**Gallus gallus STAM – Signal transducing adaptor molecule [A0A1D5NTC8]**

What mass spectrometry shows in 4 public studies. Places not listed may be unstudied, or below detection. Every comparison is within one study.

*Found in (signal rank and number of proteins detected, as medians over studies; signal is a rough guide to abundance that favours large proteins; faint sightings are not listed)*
* brain — no. 1900 of 6300 (1 study)
* midbrain — no. 3700 of 5800 (1 study)
* DT40 cells — no. 4100 of 6100 (1 study)
* bursa of Fabricius (Gallus gallus with Reticuloendotheliosis virus) — no. 3900 of 5600 (1 study)